**Small ribosomal subunit protein eS30 (RPS30) in Candida albicans**

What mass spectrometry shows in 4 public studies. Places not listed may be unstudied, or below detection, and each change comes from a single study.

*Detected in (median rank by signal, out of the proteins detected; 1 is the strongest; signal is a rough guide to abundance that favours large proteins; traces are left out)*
cultured cells	rank 920 of 3600 (3 studies, 880 to 1700)
bone marrow-derived macrophages (Mus musculus with Candida albicans)	rank 1900 of 9300 (1 study)

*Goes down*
gid4 deletion vs wild type, 15 min copper stress, in Candida albicans cells: 1.8× (n=3)